# PA4872 (Oxaloacetate decarboxylase), Pseudomonas aeruginosa

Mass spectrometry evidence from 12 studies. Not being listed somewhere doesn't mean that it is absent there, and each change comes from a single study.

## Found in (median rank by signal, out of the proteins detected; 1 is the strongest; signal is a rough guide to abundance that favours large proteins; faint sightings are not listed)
• cultured cells (Pseudomonas aeruginosa with Pseudomonas phage WCHPA-P1)  no. 790 of 3400 (1 study)
• cultured cells (Pseudomonas aeruginosa with Pseudomonas phage phiKZ)  no. 860 of 3000 (2 studies, 630 to 1100)
• cultured cells  no. 1000 of 2800 (10 studies, middle half 800 to 1100)
• intracellular in epithelial cells (Pseudomonas aeruginosa with Homo sapiens)  no. 1500 of 4200 (1 study)

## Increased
• oxaborole-resistant mutant 7 vs wild type — Pseudomonas aeruginosa cultured in LB medium to early stationary phase — 1.7x (n=4)
• oxaborole-resistant mutant 11 vs wild type — Pseudomonas aeruginosa cultured in LB medium to early stationary phase — 1.7x (n=4)

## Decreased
• carbenicillin (4 h) vs untreated 4 h control — Pseudomonas aeruginosa clinical isolate LESB58 grown in cation-adjusted Mueller-Hinton broth — 2x (n=4)